**Canis lupus RNA binding motif protein 12 (RBM12)**

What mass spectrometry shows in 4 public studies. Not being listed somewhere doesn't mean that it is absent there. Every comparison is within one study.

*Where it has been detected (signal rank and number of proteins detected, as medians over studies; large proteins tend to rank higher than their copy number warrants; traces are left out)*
* mammary tumor | #380 of 2000 (1 study)
* endothelial colony-forming cells | #2800 of 7200 (1 study)

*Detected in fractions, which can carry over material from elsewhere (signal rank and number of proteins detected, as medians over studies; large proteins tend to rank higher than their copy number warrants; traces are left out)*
* duodenum, mucus | #860 of 3300 (1 study)
* ileum, mucus | #940 of 3100 (1 study)
* distal colon, mucus | #1100 of 3600 (1 study)

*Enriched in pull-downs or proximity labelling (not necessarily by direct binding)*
* streptavidin pull-downs of APEX2 proximity-labelled proteins from MDCK-II cells | Pals1-APEX2-EGFP with H2O2 (0 min) vs no-peroxide control | 5.1× (n=3)